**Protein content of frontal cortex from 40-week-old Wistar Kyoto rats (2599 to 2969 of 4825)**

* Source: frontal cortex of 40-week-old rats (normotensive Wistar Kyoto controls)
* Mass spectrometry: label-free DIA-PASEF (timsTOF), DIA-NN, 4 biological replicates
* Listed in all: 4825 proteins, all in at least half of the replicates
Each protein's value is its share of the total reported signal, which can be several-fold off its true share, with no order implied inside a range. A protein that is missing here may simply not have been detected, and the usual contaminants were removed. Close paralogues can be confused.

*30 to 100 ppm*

| gene name | protein name |
| --- | --- |
| A1m | Alpha-1-macroglobulin |
| AABR07039334.1 | Poly(A) binding protein, cytoplasmic 1-like 2A |
| Abcb8 | Mitochondrial potassium channel ATP-binding subunit |
| Abcc1 | Multidrug resistance-associated protein 1 |
| Abraxas2 | Abraxas 2, BRISC complex subunit |
| Acaa1a | 3-ketoacyl-CoA thiolase A, peroxisomal |
| Acadm | Medium-chain specific acyl-CoA dehydrogenase, mitochondrial |
| Acot11 | Acyl-CoA thioesterase 11 |
| Acss2 | propionate--CoA ligase |
| Adam10 | Disintegrin and metalloproteinase domain-containing protein 10 |
| Adcyap1r1 | Pituitary adenylate cyclase-activating polypeptide type I receptor |
| Adgrl3 | Adhesion G protein-coupled receptor L3 |
| Ado | 2-aminoethanethiol dioxygenase |
| Aga | N(4)-(Beta-N-acetylglucosaminyl)-L-asparaginase |
| Agap1 | Isoform of A0A8I6AWZ3, ArfGAP with GTPase domain, ankyrin repeat and PH domain 1 |
| Agap3 | Isoform of A0A8I5Y9H3, ArfGAP with GTPase domain, ankyrin repeat and PH domain 3 |
| Ago1 | Isoform of A0A8I5ZP12, Argonaute RISC component 1 |
| Agpat4 | 1-acyl-sn-glycerol-3-phosphate acyltransferase delta |
| Agt | Angiotensinogen |
| Aifm3 | Isoform of D3ZF03, Apoptosis inducing factor, mitochondria associated 3 |
| Akap7 | A-kinase anchor protein 7 isoforms delta and gamma |
| Akt3 | RAC-gamma serine/threonine-protein kinase |
| Alad | Delta-aminolevulinic acid dehydratase |
| Amer2 | APC membrane recruitment protein 2 |
| Ankrd13d | Ankyrin repeat domain 13D |
| Apool | MICOS complex subunit |
| Araf | Serine/threonine-protein kinase A-Raf |
| Arf4 | ADP-ribosylation factor 4 |
| Arfgef3 | ARFGEF family member 3 |
| Arhgap21 | Isoform of A0A8I6GDA1, Rho GTPase activating protein 21 |
| Arhgap23 | Isoform of F1M2D4, Rho GTPase activating protein 23 |
| Armc8 | Isoform of F1M943, Armadillo repeat-containing protein 8 |
| Arrb1 | Beta-arrestin-1 |
| Aspscr1 | Isoform of A0A8I6A665, ASPSCR1 tether for SLC2A4, UBX domain containing |
| Atp9a | Phospholipid-transporting ATPase |
| Atxn2 | Isoform of A0A8I6ATU9, Ataxin 2 |
| Avl9 | AVL9 cell migration associated |
| Babam1 | BRISC and BRCA1-A complex member 1 |
| Bag5 | BAG family molecular chaperone regulator 5 |
| Bcas2 | Pre-mRNA-splicing factor SPF27 |
| Bckdk | Branched-chain alpha-ketoacid dehydrogenase kinase |
| Bcr | Breakpoint cluster region protein |
| Braf | Isoform of A0A8I6ATH0, non-specific serine/threonine protein kinase |
| Brcc3 | Lys-63-specific deubiquitinase BRCC36 |
| Brinp1 | BMP/retinoic acid-inducible neural-specific protein 1 |
| Bub3 | Isoform of D4A567, BUB3 mitotic checkpoint protein |
| Bzw1 | eIF5-mimic protein 2 |
| C1h15orf40 | Isoform of Q505I4, Similar to RIKEN cDNA 3110040N11 |
| C2cd4c | C2 calcium-dependent domain containing 4C |
| Cacna1a | Voltage-dependent P/Q-type calcium channel subunit alpha-1A |
| Cacna1c | Voltage-dependent L-type calcium channel subunit alpha-1C |
| Calu | Calumenin |
| Camk2n1 | Calcium/calmodulin-dependent protein kinase II inhibitor 1 |
| Camsap1 | Calmodulin-regulated spectrin-associated protein 1 |
| Camsap3 | Isoform of A0A8I6AFS8, Calmodulin regulated spectrin-associated protein family, member 3 |
| Capg | Macrophage-capping protein |
| Capn5 | Calpain-5 |
| Ccdc177 | Coiled-coil domain containing 177 |
| Ccdc6 | Coiled-coil domain containing 6 |
| Ccdc92 | Coiled-coil domain containing 92 |
| Ccm2 | Isoform of A0A8I5ZT10, CCM2 scaffold protein |
| Ccs | Copper chaperone for superoxide dismutase |
| Cd82 | CD82 antigen |
| Cdk14 | Isoform of A0A8I6A7V5, Cyclin-dependent kinase 14 |
| Cdk5r2 | Cyclin-dependent kinase 5 activator |
| Celf4 | CUGBP, Elav-like family member 4 |
| Cep170 | Centrosomal protein 170 |
| Chchd3 | Coiled-coil-helix-coiled-coil-helix domain containing 3 |
| Chd4 | Isoform of E9PU01, DNA helicase |
| Chgb | Secretogranin-1 |
| Chkb | Choline/ethanolamine kinase |
| Cirbp | Cold-inducible RNA-binding protein |
| Clcn3 | H(+)/Cl(-) exchange transporter 3 |
| Clic1 | Chloride intracellular channel protein 1 |
| Cnksr2 | Connector enhancer of kinase suppressor of ras 2 |
| Cntfr | Ciliary neurotrophic factor receptor subunit alpha |
| Coa3 | Cytochrome c oxidase assembly factor 3 |
| Coch | Isoform of B1H259, Cochlin |
| Commd1 | Isoform of A0A8I6A5I4, COMM domain-containing protein 1 |
| Comt | Catechol O-methyltransferase |
| Cops7b | COP9 signalosome subunit 7B |
| Coq3 | Ubiquinone biosynthesis O-methyltransferase, mitochondrial |
| Coq6 | Ubiquinone biosynthesis monooxygenase COQ6, mitochondrial |
| Coq8a | Atypical kinase COQ8A, mitochondrial |
| Coq8b | Atypical kinase COQ8B, mitochondrial |
| Cpeb3 | Isoform of D4AD99, Cytoplasmic polyadenylation element binding protein 3 |
| Cpox | Oxygen-dependent coproporphyrinogen-III oxidase, mitochondrial |
| Cr1l | Complement component receptor 1-like protein |
| Cryzl1 | Crystallin zeta like 1 |
| Cspg4 | Chondroitin sulfate proteoglycan 4 |
| Ctnnbl1 | Beta-catenin-like protein 1 |
| Ctsz | Cathepsin Z |
| Cul4b | Isoform of D3ZK73, Cullin 4B |
| Cyld | Ubiquitin carboxyl-terminal hydrolase CYLD |
| Dcun1d1 | Isoform of A0A8I6AI94, DCN1-like protein |
| Dcun1d2 | Isoform of D4AD48, Defective in cullin neddylation 1 domain containing 2 |
| Dcxr | L-xylulose reductase |
| Ddx42 | Isoform of D4A031, RNA helicase |
| Ddx6 | DEAD-box helicase 6 |
| Dek | Protein DEK |
| Dgkd | Diacylglycerol kinase |
| Dip2a | Disco-interacting protein 2 homolog A |
| Diras1 | DIRAS family GTPase 1 |
| Dkk3 | Dickkopf WNT signaling pathway inhibitor 3 |
| Dmac2l | ATP synthase subunit s, mitochondrial |
| Dnaja4 | DnaJ (Hsp40) homolog, subfamily A, member 4 |
| Doc2a | Double C2-like domain-containing protein alpha |
| Dpm1 | Isoform of D4A8N1, Dolichol-phosphate mannosyltransferase subunit 1 |
| Eci2 | Enoyl-CoA delta isomerase 2 |
| Edil3 | Isoform of F1M6P8, EGF like repeats and discoidin domains 3 |
| Eefsec | Eukaryotic elongation factor, selenocysteine-tRNA-specific |
| Ehd4 | EH-domain containing 4 |
| Eif1b | Isoform of F7F4Q4, Eukaryotic translation initiation factor 1B |
| Eif2b3 | Translation initiation factor eIF2B subunit gamma |
| Eif3d | Eukaryotic translation initiation factor 3 subunit D |
| Eif3h | Eukaryotic translation initiation factor 3 subunit H |
| Elavl1 | ELAV-like protein 1 |
| Emc8 | ER membrane protein complex subunit 8 |
| ENSRNOG00000065303 | Pyruvate kinase |
| Ephx1 | Epoxide hydrolase 1 |
| Erc1 | ELKS/Rab6-interacting/CAST family member 1 |
| Faf2 | FAS-associated factor 2 |
| Fam114a2 | Family with sequence similarity 114, member A2 |
| Fam98b | Protein FAM98B |
| Farp1 | FERM, ARHGEF and pleckstrin domain-containing protein 1 |
| Fga | Fibrinogen alpha chain |
| Fhip1b | FHF complex subunit HOOK-interacting protein 1B |
| Fkbp15 | Isoform of A0A8I6A7U0, peptidylprolyl isomerase |
| Fkbp5 | Isoform of F7EYK0, peptidylprolyl isomerase |
| Flrt2 | Leucine-rich repeat transmembrane protein FLRT2 |
| Fmod | Fibromodulin |
| Fnbp1 | Formin-binding protein 1 |
| Fnbp1l | Formin-binding protein 1-like |
| Foxp2 | Forkhead box protein P2 |
| Fundc2 | Isoform of D3ZAQ0, FUN14 domain containing 2 |
| Gabra2 | Gamma-aminobutyric acid receptor subunit alpha-2 |
| Gale | UDP-glucose 4-epimerase |
| Galk1 | Galactokinase 1 |
| Gamt | Guanidinoacetate N-methyltransferase |
| Gclm | Glutamate--cysteine ligase regulatory subunit |
| Gcn1 | GCN1 activator of EIF2AK4 |
| Get4 | Isoform of F1LXF5, Guided entry of tail-anchored proteins factor 4 |
| Gfod1 | Glucose-fructose oxidoreductase domain containing 1 |
| Gid8 | GID complex subunit 8 homolog |
| Gk | Glycerol kinase |
| Glb1 | Isoform of D3ZUM4, Beta-galactosidase |
| GLTP | Glycolipid transfer protein |
| Gmppb | GDP-mannose pyrophosphorylase B |
| Gmpr | GMP reductase 1 |
| Golga3 | Golgin A3 |
| Golgb1 | Isoform of G3V6A8, Golgin B1 |
| Gpaa1 | Isoform of F7EVW7, Glycosylphosphatidylinositol anchor attachment 1 |
| Gpr37 | Prosaposin receptor GPR37 |
| Grhpr | Glyoxylate and hydroxypyruvate reductase |
| Grsf1 | Isoform of A0A8I6G4I5, G-rich RNA sequence binding factor 1 |
| Gsdme | Gasdermin E |
| Gtpbp1 | GTP-binding protein 1 |
| H2az1 | Histone H2A.Z |
| Hapln2 | Hyaluronan and proteoglycan link protein 2 |
| Hcfc1 | Host cell factor 1 |
| Hcn2 | Potassium/sodium hyperpolarization-activated cyclic nucleotide-gated channel 2 |
| Hdac11 | Histone deacetylase 11 |
| Hebp2 | Heme binding protein 2 |
| Hectd1 | Isoform of D3ZLS5, E3 ubiquitin-protein ligase |
| Hectd3 | HECT domain E3 ubiquitin protein ligase 3 |
| Hectd4 | HECT domain E3 ubiquitin protein ligase 4 |
| Hexa | Beta-hexosaminidase subunit alpha |
| Hid1 | HID1 domain containing |
| Hip1r | Huntingtin interacting protein 1 related |
| Hnrnpc | Heterogeneous nuclear ribonucleoprotein C |
| Hspb1 | Heat shock protein beta-1 |
| Hycc2 | Isoform of A0A8I6A5B0, Family with sequence similarity 126, member B |
| Ica1 | Islet cell autoantigen 1 |
| Igfbp7 | Insulin-like growth factor binding protein 7 |
| Igh-1a | Ig gamma-2B chain C region |
| Igsf21 | Immunoglobulin superfamily member 21 |
| Ilf2 | Interleukin enhancer-binding factor 2 |
| Ilkap | Integrin-linked kinase-associated serine/threonine phosphatase 2C |
| Iqgap2 | IQ motif containing GTPase activating protein 2 |
| Iscu | Iron-sulfur cluster assembly enzyme |
| Isoc2a | Isoform of Q5U3Z3, Similar to isochorismatase domain containing 2 |
| Itga1 | Integrin alpha-1 |
| Ka11 | Isoform of Q63279, Keratin 14 |
| Kcna3 | Potassium voltage-gated channel subfamily A member 3 |
| Kcnab1 | Voltage-gated potassium channel subunit beta-1 |
| Kctd8 | Potassium channel tetramerization domain containing 8 |
| Kmt2d | [histone H3]-lysine(4) N-methyltransferase |
| Kpna1 | Importin subunit alpha-5 |
| Ksr1 | non-specific serine/threonine protein kinase |
| Ktn1 | Isoform of A0A8I6A4W2, Kinectin 1 |
| Lamtor1 | Ragulator complex protein LAMTOR1 |
| Lgals5 | Galectin-5 |
| Lmnb2 | Lamin B2 |
| Lrrc4b | Leucine-rich repeat-containing protein 4B |
| Lrrc73 | Leucine-rich repeat-containing protein 73 |
| Lsm6 | LSM6 homolog, U6 small nuclear RNA and mRNA degradation associated |
| Luc7l2 | Isoform of A0A8J8XLZ3, LUC7-like 2 pre-mRNA splicing factor |
| Ly6h | Isoform of F1LNW6, Lymphocyte antigen 6 family member H |
| Lypla1 | Acyl-protein thioesterase 1 |
| Lysmd1 | LysM and putative peptidoglycan-binding domain-containing protein 1 |
| Lysmd2 | LysM domain containing 2 |
| Lzic | Protein LZIC |
| Maea | E3 ubiquitin-protein transferase MAEA |
| Manf | Mesencephalic astrocyte-derived neurotrophic factor |
| Map2k2 | Dual specificity mitogen-activated protein kinase kinase 2 |
| Matn4 | Isoform of D3ZMS3, Matrilin 4 |
| Memo1 | Protein MEMO1 |
| Mertk | Tyrosine-protein kinase Mer |
| Metap1 | Methionine aminopeptidase |
| Mfge8 | Lactadherin |
| Mkrn2 | Isoform of Q5XI23, RING-type E3 ubiquitin transferase |
| Mlycd | Malonyl-CoA decarboxylase, mitochondrial |
| Msrb2 | Methionine-R-sulfoxide reductase B2, mitochondrial |
| Mta2 | Metastasis associated 1 family, member 2 |
| Mtap | S-methyl-5'-thioadenosine phosphorylase |
| Mtx1 | Metaxin 1 |
| Mvb12b | Multivesicular body subunit 12B |
| Naga | Alpha-N-acetylgalactosaminidase |
| Nagk | N-acetyl-D-glucosamine kinase |
| Nck1 | Cytoplasmic protein |
| Ndufaf3 | NADH dehydrogenase [ubiquinone] 1 alpha subcomplex assembly factor 3 |
| Ndufaf7 | Protein arginine methyltransferase NDUFAF7, mitochondrial |
| Ndufv3 | Isoform of Q6PCU8, NADH dehydrogenase [ubiquinone] flavoprotein 3, mitochondrial |
| Necab3 | Isoform of O09139, E2F transcription factor 1 |
| Necap2 | Adaptin ear-binding coat-associated protein 2 |
| Nif3l1 | NIF3-like protein 1 |
| Nlrx1 | NLR family member X1 |
| Nol3 | Nucleolar protein 3 |
| Nrn1 | Neuritin |
| Ntng1 | Isoform of A0A8I5ZNR9, Netrin G1 |
| Nudt16l1 | Nudix hydrolase 16 like 1 |
| Nudt21 | Cleavage and polyadenylation specificity factor subunit 5 |
| Nup93 | Nuclear pore complex protein Nup93 |
| Olfm2 | Noelin-2 |
| Optn | Optineurin |
| P4htm | Prolyl 4-hydroxylase, transmembrane |
| Paox | Isoform of D3Z8W0, Polyamine oxidase |
| Papss1 | 3'-phosphoadenosine 5'-phosphosulfate synthase 1 |
| Pcdh10 | Isoform of D3ZRX7, Protocadherin 10 |
| Pdlim1 | PDZ and LIM domain protein 1 |
| Pdlim4 | PDZ and LIM domain protein 4 |
| Pdpr | Pyruvate dehydrogenase phosphatase regulatory subunit |
| Pfdn4 | Isoform of A0A8I6AS97, Prefoldin subunit 4 |
| Pgam5 | Serine/threonine-protein phosphatase PGAM5, mitochondrial |
| Pgap1 | GPI inositol-deacylase |
| Phyhd1 | Phytanoyl-CoA dioxygenase domain-containing protein 1 |
| Pi4kb | Phosphatidylinositol 4-kinase beta |
| Pik3r1 | Phosphatidylinositol 3-kinase regulatory subunit alpha |
| Pik3r4 | Phosphoinositide 3-kinase regulatory subunit 4 |
| Pisd | Phosphatidylserine decarboxylase proenzyme, mitochondrial |
| Pkp4 | Isoform of A0A8I6A880, Plakophilin 4 |
| Plxnd1 | Plexin D1 |
| Pnkd | Isoform of F1M1E4, PNKD metallo-beta-lactamase domain containing |
| Ppp1r3g | Protein phosphatase 1, regulatory subunit 3G |
| Pptc7 | Protein phosphatase |
| Psme3 | Isoform of P43428, Proteasome activator subunit 3 |
| Pten | Phosphatidylinositol 3,4,5-trisphosphate 3-phosphatase and dual-specificity protein phosphatase PTEN |
| Pter | N-acetyltaurine hydrolase |
| Ptgds | Prostaglandin-H2 D-isomerase |
| Ptrhd1 | aminoacyl-tRNA hydrolase |
| Purg | Purine-rich element binding protein G |
| Qars1 | Glutamine--tRNA ligase |
| Rab24 | Max dimerization protein 3 |
| Rabgap1 | RAB GTPase activating protein 1 |
| Rabgap1l | RAB GTPase activating protein 1-like |
| Rae1 | mRNA export factor |
| Ralb | Ras-related protein Ral-B |
| Ralgapa1 | Ral GTPase-activating protein subunit alpha-1 |
| Rasa1 | Ras GTPase-activating protein 1 |
| Rasa3 | Ras GTPase-activating protein 3 |
| Rcan1 | Isoform of Q6IN33, Calcipressin-1 |
| Rdh13 | Retinol dehydrogenase 13 |
| Rgs14 | Regulator of G-protein signaling 14 |
| Rmdn3 | Regulator of microtubule dynamics protein 3 |
| Rnf141 | RING finger protein 141 |
| Rnf31 | RBR-type E3 ubiquitin transferase |
| Rnmt | mRNA cap guanine-N(7) methyltransferase |
| Rnps1 | RNA-binding protein with serine-rich domain 1 |
| Rpl27a | Large ribosomal subunit protein uL15 |
| Rpl28 | Large ribosomal subunit protein eL28 |
| Rragc | Ras-related GTP-binding protein |
| Rtkn | Rhotekin |
| Rtn4ip1 | Reticulon 4 interacting protein 1 |
| Ruvbl2 | Isoform of A0A8I5ZNN3, RuvB-like helicase |
| S100a16 | S100 calcium binding protein A16 |
| Sardh | Sarcosine dehydrogenase, mitochondrial |
| Scrn3 | Secernin 3 |
| Sdk2 | Sidekick cell adhesion molecule 2 |
| Sel1l | Protein sel-1 homolog 1 |
| Sema4f | Semaphorin-4F |
| Serpini1 | Neuroserpin |
| Sh3bgrl2 | SH3 domain-binding glutamic acid-rich-like protein |
| Shc3 | SHC-transforming protein 3 |
| Shisa4 | Proline rich membrane protein |
| Slc1a4 | Amino acid transporter |
| Slc2a13 | Proton myo-inositol cotransporter |
| Slc30a1 | Proton-coupled zinc antiporter SLC30A1 |
| Slc6a7 | Sodium-dependent proline transporter |
| Slirp | SRA stem-loop interacting RNA binding protein |
| Smad4 | Mothers against decapentaplegic homolog 4 |
| Smpdl3b | Acid sphingomyelinase-like phosphodiesterase |
| Snap47 | Synaptosomal-associated protein 47 |
| Snx32 | Isoform of F1LU14, Sorting nexin |
| Sorbs2 | Sorbin and SH3 domain-containing protein 2 |
| Spag9 | Isoform of A0A8I6B3N0, Sperm associated antigen 9 |
| Sparc | SPARC |
| Spart | Isoform of E9PT90, Spartin |
| Spr | Sepiapterin reductase |
| Srp68 | Signal recognition particle subunit SRP68 |
| Srp9 | Signal recognition particle 9 kDa protein |
| Srsf6 | Serine/arginine-rich splicing factor 6 |
| Stk39 | STE20/SPS1-related proline-alanine-rich protein kinase |
| Stx4 | Syntaxin-4 |
| Stx7 | Syntaxin-7 |
| Sv2c | Synaptic vesicle glycoprotein 2C |
| Swap70 | Isoform of D3ZRE7, Switching B-cell complex subunit SWAP70 |
| Synrg | Synergin gamma |
| Syt17 | Synaptotagmin-17 |
| Tab1 | TGF-beta activated kinase 1/MAP3K7 binding protein 1 |
| Tamm41 | Phosphatidate cytidylyltransferase, mitochondrial |
| Tanc2 | Protein TANC2 |
| Tbc1d22a | TBC1 domain family, member 22a |
| Tbc1d24 | TBC1 domain family member 24 |
| Tbrg4 | FAST kinase domain-containing protein 4 |
| Thrap3 | Thyroid hormone receptor-associated protein 3 |
| Tk2 | Thymidine kinase 2 |
| Tmem132b | Transmembrane protein 132B |
| Tmem163 | Transmembrane protein 163 |
| Tnks1bp1 | Tankyrase 1 binding protein 1 |
| Tns1 | Isoform of A0A8I6A4G0, Tensin 1 |
| Tpbg | Trophoblast glycoprotein |
| Tpmt | Thiopurine S-methyltransferase |
| Tppp3 | Tubulin polymerization-promoting protein family member 3 |
| Trappc11 | Trafficking protein particle complex subunit 11 |
| Trappc8 | Isoform of F1M9W9, Trafficking protein particle complex subunit 8 |
| Trappc9 | Trafficking protein particle complex subunit 9 |
| Tsc1 | Hamartin |
| Tsc22d4 | TSC22 domain family protein 4 |
| Ttpal | Alpha tocopherol transfer protein like |
| Tubgcp2 | Isoform of A6HXD6, Gamma-tubulin complex component |
| Tusc2 | Tumor suppressor 2, mitochondrial calcium regulator |
| Tusc3 | Isoform of Q6AY49, Tumor suppressor candidate 3 |
| Txndc5 | Isoform of D3ZZC1, protein disulfide-isomerase |
| Txndc9 | Thioredoxin domain-containing protein 9 |
| Uap1l1 | UDP-N-acetylglucosamine pyrophosphorylase 1 like 1 |
| Ubap2l | Isoform of A0A8I6ACU2, Ubiquitin associated protein 2-like |
| Ube2b | Ubiquitin-conjugating enzyme E2 B |
| Ube2r2 | Ubiquitin-conjugating enzyme E2R 2 |
| Ube3a | Isoform of F1M7B8, Ubiquitin protein ligase E3A |
| Ubl3 | Ubiquitin-like protein 3 |
| Ubxn6 | UBX domain protein 6 |
| Uprt | Uracil phosphoribosyltransferase homolog |
| Uqcc2 | Ubiquinol-cytochrome-c reductase complex assembly factor 2 |
| Usp4 | Ubiquitin carboxyl-terminal hydrolase 4 |
| Vac14 | Protein VAC14 homolog |
| Vamp1 | Vesicle-associated membrane protein 1 |
| Vamp7 | Vesicle-associated membrane protein 7 |
| Vasp | Isoform of F7EWC1, Vasodilator-stimulated phosphoprotein |
| Vma21 | Uncharacterized protein |
| Vps50 | Syndetin |
| Vps52 | Vacuolar protein sorting-associated protein 52 homolog |
| Vps53 | Isoform of D3ZPE5, Vacuolar protein sorting-associated protein 53 homolog |
| Washc4 | WASH complex subunit 4 |
| Wdr44 | WD repeat-containing protein 44 |
| Wsb2 | WD repeat and SOCS box-containing 2 |
| Yars2 | Tyrosine--tRNA ligase, mitochondrial |
| Ythdf3 | Isoform of D3ZIY3, YTH domain-containing family protein |
| Zc3h15 | Zinc finger CCCH domain-containing protein 15 |
| Zer1 | Isoform of F1LQI6, Zyg-11 related, cell cycle regulator |
| Zfr | Zinc finger RNA-binding protein |
| Zzef1 | Zinc finger ZZ-type and EF-hand domain containing 1 |